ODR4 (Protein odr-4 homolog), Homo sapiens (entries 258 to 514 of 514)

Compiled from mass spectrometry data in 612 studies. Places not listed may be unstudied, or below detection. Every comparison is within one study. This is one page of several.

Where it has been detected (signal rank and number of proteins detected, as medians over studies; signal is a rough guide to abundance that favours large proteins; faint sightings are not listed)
• cerebral cortex | #3400 of 6200 (2 studies, 2900 to 3900)
• transplanted colon organoids | #3500 of 6700 (1 study)
• HFF-1 cells (Homo sapiens with Human betaherpesvirus 5) | #3100 of 5100 (1 study)
• skin | #3200 of 5300 (2 studies, 3100 to 3200)
• cancer-associated fibroblasts | #3500 of 6700 (2 studies, 3500 to 3600)
• iPSC-derived midbrain progenitor cells | #3500 of 6700 (1 study)
• HCT-15 cells | #3200 of 5400 (1 study)
• HaCaT cells | #4000 of 8400 (3 studies, 3000 to 4600)
• colon goblet cells | #3600 of 6800 (1 study)
• SK-N-BE(2)-C cells | #3000 of 4700 (1 study)
• DLD-1 cells | #4100 of 8900 (3 studies, 3700 to 5100)
• jejunal enterocytes | #3400 of 6200 (1 study)
• bladder cancer cell lines | #3100 of 4900 (1 study)
• metastatic pancreatic ductal adenocarcinoma tumor | #3700 of 7000 (1 study)
• Kasumi-1 cells | #2900 of 4500 (1 study)
• trophectoderm-like cells | #4100 of 8600 (1 study)
• H4 cells | #3200 of 5100 (1 study)
• HMC3 cells | #4000 of 8100 (2 studies, 3100 to 4800)
• NIH:OVCAR-3 cells | #3100 of 4900 (1 study)
• lentoid bodies | #4100 of 8700 (1 study)
• left ventricle | #3500 of 6200 (3 studies, 3300 to 4100)
• HEK293 cells | #3800 of 7100 (24 studies, middle half 3200 to 4500)
• COR-L24 cells | #4100 of 8500 (1 study)
• HPAC cells | #3500 of 6100 (1 study)
• T24 cells | #3900 of 7700 (2 studies, 2500 to 5400)
• OVCAR-8 cells | #3600 of 6300 (2 studies, 2700 to 4400)
• T-REx-293 cells | #4200 of 8900 (1 study)
• esophagus | #3500 of 5900 (2 studies, 3400 to 3500)
• umbilical vein endothelial cells | #3600 of 6500 (1 study)
• SK-N-BE(2) cells (Homo sapiens with Human alphaherpesvirus 3) | #3400 of 5600 (1 study)
• A549-ACE2 cells (Homo sapiens with Severe acute respiratory syndrome-related coronavirus) | #3400 of 5700 (1 study)
• HPNE cells | #3200 of 4900 (1 study)
• HCT116 cells | #3700 of 6700 (16 studies, middle half 3300 to 4200)
• left atrium | #3300 of 5300 (1 study)
• Ewing sarcoma cells | #3900 of 7300 (1 study)
• ovarian clear cell carcinoma cells | #3500 of 6100 (1 study)
• bone marrow mesenchymal stem cells | #3800 of 7100 (1 study)
• hESC-derived organoids | #3800 of 7200 (1 study)
• Ramos cells | #3700 of 6700 (2 studies, 3300 to 4100)
• T-ALL cells | #3900 of 7500 (1 study)
• perirhinal cortex | #3200 of 4900 (1 study)
• IGROV1 cells | #3300 of 5200 (1 study)
• head and neck squamous cell carcinoma tumor | #4400 of 9200 (1 study)
• OVSAHO cells | #3200 of 5000 (1 study)
• embryoid bodies | #3900 of 7200 (1 study)
• blastocyst | #3500 of 5800 (1 study)
• RPMI 8226 cells | #3200 of 4900 (1 study)
• A375 cells | #3600 of 6100 (11 studies, middle half 3300 to 4000)
• CD4+ T cells | #4100 of 7700 (2 studies, 2900 to 5200)
• HaCaT cells (Homo sapiens with Human alphaherpesvirus 1) | #3800 of 6600 (1 study)
• N/TERT keratinocytes | #3200 of 4700 (1 study)
• peripheral blood mononuclear cells | #3600 of 5900 (1 study)
• RKO cells | #3900 of 7100 (4 studies, 3500 to 4800)
• PC-3 cells | #4000 of 7200 (4 studies, 1700 to 4600)
• Huh7 cells | #4000 of 7400 (9 studies, middle half 2700 to 4100)
• A375R cells | #3500 of 5600 (1 study)
• iPSC-derived neurons | #4100 of 7500 (4 studies, 2200 to 4300)
• SK-MEL-28 cells | #4900 of 11000 (1 study)
• brain microvascular endothelial cells | #3300 of 4900 (3 studies, 1900 to 3700)
• entorhinal cortex | #3300 of 4800 (1 study)
• HT-29 cells | #4100 of 7500 (5 studies, 1800 to 5500)
• vertebra bone marrow | #3500 of 5400 (1 study)
• GAMG cells | #4000 of 7000 (2 studies, 3700 to 4200)
• KM12 cells | #3900 of 6700 (1 study)
• HFFF2 cells | #3900 of 6700 (1 study)
• endothelial colony forming cells | #4400 of 8300 (1 study)
• WM239A cells | #4100 of 7200 (1 study)
• gingival fibroblasts (Homo sapiens with Human alphaherpesvirus 1) | #3500 of 5200 (1 study)
• glioma stem cells | #4000 of 7000 (3 studies, 1300 to 4200)
• jejunal mucosa | #3900 of 6400 (1 study)
• hTERT RPE-1 cells | #4300 of 7800 (2 studies, 4000 to 4600)
• brain | #3500 of 5100 (3 studies, 2800 to 3500)
• KG-1 cells | #3800 of 6000 (1 study)
• osteosarcoma cells | #4100 of 7100 (1 study)
• iPSC-derived myoblasts | #3700 of 5700 (1 study)
• dentate gyrus | #3400 of 4900 (1 study)
• cerebral organoids | #3900 of 6500 (4 studies, 3100 to 4400)
• pelvis bone marrow | #3600 of 5500 (1 study)
• medulloblastoma | #4300 of 7700 (2 studies, 4100 to 4500)
• A431 cells | #4400 of 7900 (3 studies, 2900 to 4500)
• SKM-1 cells | #3800 of 6000 (1 study)
• NALM-6 cells | #4500 of 8100 (1 study)
• H1299 cells | #4300 of 7500 (2 studies, 3700 to 5000)
• retinal pigment epithelium | #4200 of 7100 (1 study)
• blood outgrowth endothelial cells | #4600 of 8300 (1 study)
• A549 cells (Homo sapiens with Influenza B virus) | #3600 of 5300 (1 study)
• colon organoids | #4300 of 7500 (1 study)
• giant cell tumor of bone cells | #4200 of 7000 (1 study)
• SK-MEL-2 cells | #4100 of 6600 (1 study)
• A549-hACE2 cells (Homo sapiens with Severe acute respiratory syndrome coronavirus 2) | #4100 of 6700 (1 study)
• prostate cancer organoids | #4200 of 7100 (1 study)
• SUM159PT cells | #3800 of 5600 (3 studies, 3100 to 4800)
• PANC-1 cells | #4300 of 7200 (4 studies, 4000 to 5300)
• Merkel cell carcinoma xenograft tumor (Homo sapiens with Mus musculus) | #5200 of 11000 (1 study)
• myocardium | #3900 of 6000 (1 study)
• medulloblastoma tumor | #4600 of 8300 (1 study)
• osteoblasts | #4300 of 7100 (1 study)
• luminal progenitor cells | #3900 of 5800 (1 study)
• IMR-90 cells | #4400 of 7500 (1 study)
• A549-hACE2 cells | #4200 of 6700 (1 study)
• double-positive cells | #3900 of 5800 (1 study)
• MEG-01 cells | #4400 of 7300 (2 studies, 4300 to 4600)
• JeKo-1 cells | #3900 of 5500 (1 study)
• leukemic stem/progenitor cells | #4600 of 7800 (1 study)
• HEK293 Flp-In cells | #4800 of 8400 (1 study)
• DU145 cells | #4100 of 6200 (2 studies, 3900 to 4300)
• LPS141 cells | #4300 of 6600 (1 study)
• HUVEC-CS cells | #4100 of 5900 (1 study)
• DAOY cells | #4400 of 7000 (1 study)
• QBI-293 cells | #4400 of 7000 (1 study)
• KM12C cells | #4400 of 6800 (1 study)
• cardiac endothelial cells | #4900 of 8400 (1 study)
• SK-N-BE(2) cells | #4300 of 6600 (2 studies, 3400 to 5200)
• NCI-H1975 cells | #4800 of 7900 (1 study)
• AC16 cells | #4300 of 6500 (2 studies)
• A2780 cells | #4700 of 7600 (2 studies, 4600 to 4800)
• AML cells | #4200 of 6000 (3 studies, 3200 to 4200)
• HMy2.C1R cells | #4700 of 7700 (1 study)
• K029A cells | #4400 of 6600 (1 study)
• choroid plexus organoids | #4300 of 6300 (1 study)
• HAP1 cells | #4600 of 7200 (6 studies, 1700 to 5600)
• liver endothelial cells | #5000 of 8400 (1 study)
• TEX cells | #4500 of 6800 (1 study)
• aortic endothelial cells | #5100 of 8600 (1 study)
• jejunal enteroids | #4500 of 6700 (1 study)
• iPSC-derived microglia | #4500 of 6700 (2 studies, 4300 to 4700)
• melanoma cells | #4700 of 7400 (1 study)
• OPM-2 cells | #4900 of 8100 (1 study)
• OECM-1 cells | #4500 of 6700 (1 study)
• RCC4 cells | #4400 of 6300 (1 study)
• mobilized peripheral blood CD34+ cells | #5000 of 8300 (1 study)
• BLM cells | #4800 of 7700 (1 study)
• CD8+ CAR-T cells | #4400 of 6400 (1 study)
• CD34+ hematopoietic stem/progenitor cells | #4600 of 7000 (1 study)
• SaOS-2 cells | #4600 of 7000 (1 study)
• lung endothelial cells | #5200 of 8500 (1 study)
• brain endothelial cells | #5200 of 8500 (1 study)
• Mast97 cells | #5300 of 8700 (1 study)
• lymphoma cell lines | #5500 of 9100 (1 study)
• MAST109 cells | #5400 of 8700 (1 study)
• mammary xenograft tumor (Homo sapiens with Mus musculus) | #5200 of 8100 (1 study)
• kidney endothelial cells | #5400 of 8500 (1 study)
• SK-MEL-147 cells | #5300 of 8000 (1 study)
• Jurkat cells | #5200 of 7700 (5 studies, 4100 to 5900)
• LP-1 cells | #5400 of 8100 (1 study)
• KCNR cells | #5600 of 8700 (1 study)
• SEM cells | #5500 of 8100 (1 study)
• MV4-11 cells | #5600 of 8100 (2 studies, 4700 to 6400)
• OCI-Ly1 cells | #5500 of 7900 (1 study)
• iPSC-derived dopaminergic neurons | #5800 of 8800 (1 study)

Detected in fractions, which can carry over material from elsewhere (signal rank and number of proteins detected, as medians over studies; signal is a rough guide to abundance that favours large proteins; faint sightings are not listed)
• HEK293T cells, REEP5-positive ER membrane vesicles | #130 of 3700 (1 study)
• retinal pigment epithelium, mitochondria-enriched fraction | #430 of 4100 (1 study)
• HEK293T cells, SEC61b-positive ER membrane vesicles | #300 of 1700 (1 study)
• lung adenocarcinoma cell lines, membranes | #370 of 2200 (1 study)
• NB-EBC1 cells, plasma membrane | #700 of 5000 (1 study)
• NGP cells, plasma membrane | #820 of 5500 (1 study)
• IMR-5 cells, plasma membrane | #750 of 4500 (1 study)
• liver, microsomes | #700 of 3800 (1 study)
• SK-N-AS cells, plasma membrane | #760 of 4400 (1 study)
• HEK293T cells, microsomes | #930 of 6400 (1 study)
• SK-BR-3 cells, membranes | #620 of 2500 (1 study)
• PNT2 cells, membranes | #740 of 3000 (1 study)
• SH-SY5Y cells, plasma membrane | #1000 of 4600 (1 study)
• HEK293 cells, mitochondria | #1300 of 7000 (2 studies, 610 to 2000)
• Kelly cells, plasma membrane | #910 of 3400 (1 study)
• SK-N-BE(2)-C cells, plasma membrane | #1200 of 4900 (1 study)
• neuroblastoma xenograft, plasma membrane | #1200 of 4300 (1 study)
• NLF cells, plasma membrane | #1200 of 4300 (1 study)
• glioblastoma cells, mitochondria-associated membranes | #1900 of 7500 (1 study)
• A549 cells, early endosomes (Homo sapiens with Influenza A virus) | #2100 of 7400 (1 study)

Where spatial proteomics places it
• endoplasmic reticulum | Flp-In 293 cells, MRC-5 cells, fibroblasts, U2OS cells, liver, HEK293 cells, SGBS adipocytes, iNeurons, CFBE41o- cells, A549 cells

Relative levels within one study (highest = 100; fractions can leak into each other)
• biliary tract cancer cell lines 100, upper aerodigestive tract cancer cell lines 83, central nervous system cancer cell lines 75, thyroid cancer cells 73, down to haematopoietic and lymphoid cancer cell lines 31
• hepatocytes 100, hepatic stellate cells 38, liver sinusoidal endothelial cells 18, Kupffer cells 13
• SU.86.86 cells 100, KYSE-270 cells 51, TT cells 44, COR-L24 cells 38
• SK-N-AS cells 100, HEK293T cells 59, CAL-33 cells 51, Jurkat cells 28
• MIA PaCa-2 cells 100, Panc 10.05 cells 95, SW1990 cells 87, AsPC-1 cells 70, down to PANC-1 cells 32
• astrocytes 100, GIN8 cells 72, GIN28 cells 39, GIN31 cells 39
• fractions of HEK293T cells: REEP5-positive ER membrane vesicles 100, microsomes 10, whole 3
• fractions of HEK293T cells: SEC61b-positive ER membrane vesicles 100, microsomes 26, whole 12
• fractions of MDA-MB-231 cells: motile vesicles 100, blebbisomes 94, large extracellular vesicles 51, small extracellular vesicles 11

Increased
• human 1BR3-hTERT immortalized fibroblasts; 6 Gy irradiation (48 h) vs untreated, in PBRM1 knockout cells: 1.3x (n=2)
• human A549 lung adenocarcinoma cells pre-treated with interferon alpha; RTCB knockout vs non-targeting control, both pre-treated with interferon alpha: quantified only in RTCB KO (n=4)
• primary B cells isolated from human peripheral blood and cultured; EBV infection (7 days) vs uninfected: 1.3x (n=3)
• primary B cells isolated from human peripheral blood and cultured; EBV infection (14 days) vs uninfected: 1.5x (n=3)
• primary B cells isolated from human peripheral blood and cultured; EBV infection (28 days) vs uninfected: 1.7x (n=3)
• human bone marrow-derived mesenchymal stromal cells expanded in culture; adipogenic differentiation (14 days) vs undifferentiated: 2.1x (n=5)
• 10-week cortical organoids differentiated from human induced pluripotent stem cells vs human induced pluripotent stem cells (UCLiOO017-A-1 line); cortical organoids (IDMA medium) vs undifferentiated iPSCs: 1.9x (n=3)
• 10-week cortical organoids differentiated from human induced pluripotent stem cells vs human induced pluripotent stem cells (UCLiOO017-A-1 line); cortical organoids (BrainPhys medium) vs undifferentiated iPSCs: 3.2x (n=3)
• cultured human cells (FamC set); Torin plus ATR inhibitor vs Torin alone: 1.3x (n=4)
• human neocortex-derived neuroepithelial stem cell cultures; 120 days of differentiation vs undifferentiated stem cells: 2x (n=2)
• human HEK293T cells; MLN4924 vs DMSO in complete medium: 1.9x (n=4)
• human HFF-1 foreskin fibroblasts; HCMV infection (72 h) vs mock, in wild-type cells: 1.7x (n=4)
• human HFF-1 foreskin fibroblasts; HCMV infection (48 h) vs mock, in ZAP knockout cells: 1.6x (n=4)
• human HFF-1 foreskin fibroblasts; HCMV infection (72 h) vs mock, in ZAP knockout cells: 1.5x (n=4)
• human Huh7 hepatoma cells; MERS-CoV infection (24 h) vs mock: 1.4x (n=3)
• day-12 induced neurons derived from human H9 embryonic stem cells; FAM134A/B/C, TEX264 and CCPG1 quintuple knockout vs wild type: 1.3x (n=3)
• day-12 induced neurons derived from human H9 embryonic stem cells; ATG12 knockout vs wild type: 1.3x (n=3)
• human H9 embryonic stem cell-derived induced neurons at day 20 of differentiation; ATG12 knockout vs wild type: 1.5x (n=4)
• human NGN3-inducible iPSC-derived neurons (NGN3m line) differentiated in culture; day 5 vs day 0 of doxycycline-induced NGN3 differentiation: 3.3x (n=3)
• human Ff-I01 iPSCs differentiated into hepatocyte-like cells in 2D culture; day 4 of differentiation vs day 0 iPSCs: 1.6x (n=2)
• human Ff-I01 iPSCs differentiated into hepatocyte-like cells in 2D culture; day 7 of differentiation vs day 0 iPSCs: 2.3x (n=3)
• human Ff-I01 iPSCs differentiated into hepatocyte-like cells in 2D culture; day 9 of differentiation vs day 0 iPSCs: 2x (n=3)
• human Ff-I01 iPSCs differentiated into hepatocyte-like cells in 2D culture; day 11 of differentiation vs day 0 iPSCs: 2x (n=3); this study has 3 more such comparisons
• human K562 chronic myeloid leukemia cells and their imatinib-resistant derivative ImR; imatinib-resistant ImR vs parental K562, both drug-free: 1.5x (n=4)
• immortalized human KM155C25 skeletal muscle satellite cells; differentiation day 3 (72 h) vs proliferating myoblasts (day -1): 1.4x (n=3)
• immortalized human KM155C25 skeletal muscle satellite cells; differentiation day 4 (96 h) vs proliferating myoblasts (day -1): 1.6x (n=3)
• human LNCaP cells grown in charcoal-stripped serum medium; 10 nM R1881 vs ethanol vehicle: 1.5x (n=3)
• human LUHMES cells differentiated towards neurons in culture; day 15 of differentiation vs day 0, wild type: 2.4x (n=3)
• human MDA-MB-231 triple-negative breast cancer cells; cisplatin-resistant vs cisplatin-sensitive: 1.6x (n=3)
• human MM.1S multiple myeloma cells; E14 (1 µM, 18 h) vs DMSO: 1.7x (n=4)
• primary human myotubes differentiated in culture from skeletal muscle myoblasts in serum-free medium; day 10 vs day 1 of differentiation, without IGF1: 1.5x (n=4)
• primary human myotubes differentiated in culture from skeletal muscle myoblasts in serum-free medium; day 10 vs day 1 of differentiation, with IGF1: 1.6x (n=4)
• human PaTu-8902 pancreatic cancer cells; 500 nM brequinar (7 days) vs DMSO: 1.7x (n=3)
• human PaTu-8902 pancreatic cancer cells; 5 uM brequinar (7 days) vs DMSO: 1.8x (n=3)
• human ReNcell neural stem cells differentiated into neurons; day 8 vs day 0 of neuronal induction, 2D culture: 1.5x (n=2)
• human ReNcell neural stem cells differentiated into neurons; day 18 vs day 0 of neuronal induction, 2D culture: 1.6x (n=2)
• human ReNcell neural stem cells differentiated into neurons; day 8 vs day 0 of neuronal induction, 3D culture: 1.5x (n=2)
• human ReNcell neural stem cells differentiated into neurons; day 18 vs day 0 of neuronal induction, 3D culture: 1.6x (n=2)
• human SH-SY5Y neuroblastoma cells; differentiated vs undifferentiated, wild type: 1.5x (n=3)
• human SH-SY5Y neuroblastoma cells; heterozygous USP7 knockout vs wild type, differentiated: 1.9x (n=3)
• human SH-SY5Y neuroblastoma cells; differentiation for 10 days vs undifferentiated, wild type: 1.7x (n=3)
• full-thickness skin biopsies from leg wounds of healthy older adults; 2 days after wounding vs 1 day after wounding: 1.4x (n=14)
• patient-derived SU-DIPGXIII diffuse midline glioma cells; FB23-2 (8 µM, 24 h) vs DMSO: 2.1x (n=3)
• in vitro stimulated primary human T cells; chronic vs acute stimulation at day 8: 4.1x (n=3)
• PMA-differentiated human THP-1 macrophages vs human THP-1 cells; PMA-differentiated M0 macrophages vs undifferentiated THP-1 monocytes: 2.7x (n=3)
• human U1 promonocytic cells latently infected with HIV-1; DON plus prostratin vs untreated: 1.4x (n=3)

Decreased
• microdissected parenchymal regions of pancreas from pancreatic ductal adenocarcinoma patients; neoplastic parenchyma vs histologically healthy acinar parenchyma: 2.2x (n=9)
• hepatic progenitor cells (day 9 of differentiation) derived from human embryonic stem cells; HNF4A DNA-binding domain deletion vs wild type, at day 9: 1.6x (n=4)
• human MCF7 breast cancer cells; long-term estrogen-deprived (LTED) vs parental, both serum-starved and unstimulated: 1.8x (n=3)
• human MCF7 breast cancer cells; long-term estrogen-deprived (LTED) cells in their own estrogen-free medium vs parental cells in normal medium: 2x (n=3)
• human MCF7 breast cancer cells; long-term estrogen deprivation vs parental regular medium: 1.9x (n=3)
• chromatin-enriched fraction of human H9 naive pluripotent stem cells; DNMT3L knockout vs wild type: 1.5x (n=3)
• formalin-fixed paraffin-embedded pancreas tissue from people; acinar cell carcinoma vs normal: 2.4x (n=9)
• formalin-fixed paraffin-embedded pancreas tissue from people; pancreatoblastoma vs normal: 3x (n=9)
• formalin-fixed paraffin-embedded pancreas tissue from people; pancreatic ductal adenocarcinoma vs normal: 4.1x (n=9)
• laser-microdissected cells from formalin-fixed prostate tissue of a patient with signet ring cell carcinoma; signet ring carcinoma cells vs non-cancerous epithelial cells: 1.7x (n=3)
• human RD embryonal rhabdomyosarcoma cells; STAU1 knockdown vs control: 1.9x (n=3)
• sonicate fluid from arthroplasty components removed at revision surgery from people; periprosthetic joint infection vs non-infectious arthroplasty failure: 1.7x (n=24)

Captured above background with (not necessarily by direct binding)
• anti-FLAG pull-downs from human A549 cells; FLAG-Usp25 pull-down vs FLAG tag alone, both infected with influenza A H1N1pdm virus: 2.7x (n=3)
• anti-HA pull-downs from human HEK293 cells; CPOX-HA pull-down vs mock: quantified only in CPOX-HA (n=4)
• anti-FLAG pull-downs from human HEK293T cells; FLAG-TTC30A pull-down vs untagged Cas9 control pull-down: 3.5x (n=6)
• anti-FLAG pull-downs from human HEK293T cells, serum starved for 16 h; FLAG-TTC30A pull-down vs untagged control: 3.6x (n=6)
• human HEK293T cells expressing EMC3-mScarlet epitope-tag constructs; ER-tag anti-HA IP vs control-tag IP: quantified only in ER IP (n=3)
• streptavidin pull-downs of cell-surface proximity-labelled human MEL562 melanoma cells; TLR7 probe vs IgG control: quantified only in TLR7 probe (n=3)
• biotin-azide Neutravidin pull-downs of photo-crosslinked probe-labelled proteins from human SJSA-1 cells; OB-b3 probe (1 µM) vs null probe (20 µM): quantified only in OB-b3 probe (n=4)

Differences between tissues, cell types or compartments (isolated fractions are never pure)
• Homo sapiens CD4+ T cells; membrane/organelle fraction vs cytosol, resting cells: 3.7x higher (n=3)
• cortical brain tissue of healthy adult humans; isolated cerebral vessels vs bulk cortical tissue: 2.4x higher (n=4)
• Homo sapiens; fibroblasts vs iPSCs: 1.5x higher (n=3)
• human HEK293T cells expressing cleavable epitope-tagged REEP5; microsomes vs cell lysate: 2.5x higher (n=3)
• human HEK293T cells expressing cleavable epitope-tagged SEC61b; microsomes vs cell lysate: 2x higher (n=3)
• Homo sapiens; hepatic stellate cells vs hepatocytes: 2.6x lower (n=3)
• Homo sapiens; HUVECs vs iPSCs: 2.4x lower (n=3)
• Homo sapiens; liver sinusoidal endothelial cells vs hepatocytes: 5.6x lower (n=3)
• extracellular vesicles from human MDA-MB-231 breast cancer cells; MoVes vs small EVs: 8.6x higher (n=3)
• Homo sapiens; ductal organoids vs exocrine tissue: 4.4x lower (n=2)
• Homo sapiens; islets vs exocrine tissue, non-pregnant: 1.6x lower (n=6)

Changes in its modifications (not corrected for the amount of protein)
• K306 acetylation (Q5SWX8): human HAP1 cells; MS-275 (3 µM, 24 h) vs untreated: 1.5x higher (n=3)